Alcohol dehydrogenase-like 4 (At1g64710), Arabidopsis thaliana [Q8VZ49]

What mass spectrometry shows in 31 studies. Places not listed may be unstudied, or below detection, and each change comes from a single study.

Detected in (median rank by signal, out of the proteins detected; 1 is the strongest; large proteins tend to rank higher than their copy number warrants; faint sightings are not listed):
• leaf trichomes	rank 51 of 940 (1 study)
• leaf epidermis (Arabidopsis thaliana with Fusarium graminearum)	rank 1100 of 3600 (1 study)
• shoot	rank 1300 of 4400 (5 studies, 750 to 2400)
• leaf epidermis	rank 1300 of 3700 (1 study)
• seed	rank 2000 of 7800 (1 study)
• seedling	rank 1800 of 4900 (11 studies, middle half 1500 to 2600)
• leaf	rank 1600 of 2800 (5 studies, 1100 to 1900)
• whole plant	rank 2100 of 4600 (5 studies, 1200 to 3600)

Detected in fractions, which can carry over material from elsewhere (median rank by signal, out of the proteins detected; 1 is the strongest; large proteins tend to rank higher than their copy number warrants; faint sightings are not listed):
• hypocotyl, cytosol	rank 640 of 2900 (1 study)
• seed, polysomes	rank 1100 of 6400 (1 study)
• seed, monosomes	rank 1700 of 6300 (1 study)

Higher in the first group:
• pNHP1 line vs wild type [leaves of 28-day-old Arabidopsis thaliana plants]: 2.6× (n=3)
• pNHP2 line vs wild type [leaves of 28-day-old Arabidopsis thaliana plants]: 3.1× (n=3)
• 48 h white light vs 0 h (etiolated) [whole seedlings of Arabidopsis thaliana Col-0 grown 3 days in the dark]: 1.9× (n=3)
• 72 h white light vs 0 h (etiolated) [whole seedlings of Arabidopsis thaliana Col-0 grown 3 days in the dark]: 2× (n=3)
• 96 h white light vs 0 h (etiolated) [whole seedlings of Arabidopsis thaliana Col-0 grown 3 days in the dark]: 2.3× (n=3)
• 150 mM NaCl for 2 days vs untreated, in Col-0 [seedlings of Arabidopsis thaliana Col-0]: 1.7× (n=3)
• var1-1 mutant vs wild type, under cold stress at 12 °C [whole Arabidopsis thaliana plants]: 2.9× (n=3)
• carbon starvation vs control with carbon [Arabidopsis thaliana Col-0 plants]: 1.6× (n=4)
• nitrogen starvation vs control with nitrogen [Arabidopsis thaliana Col-0 plants]: 1.6× (n=4)
• nitrogen starvation vs control with nitrogen, in atg5 knockout [Arabidopsis thaliana plants]: 2.1× (n=4)
• carbon starvation vs control with carbon, in atg7 knockout [Arabidopsis thaliana plants]: 1.7× (n=4); this study has 3 more such comparisons

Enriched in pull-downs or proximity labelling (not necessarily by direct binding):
• SWP73B-YFP pull-down vs YFP-only control [anti-GFP pull-downs from three-week-old Arabidopsis thaliana plants]: 2.2× (n=6)
• SWP73A-YFP pull-down vs YFP-only control [anti-GFP pull-downs from three-week-old Arabidopsis thaliana plants]: 2.5× (n=6)

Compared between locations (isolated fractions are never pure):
• purified trichomes vs trichome-depleted leaf [Arabidopsis thaliana]: quantified only in Purified trichomes (n=4)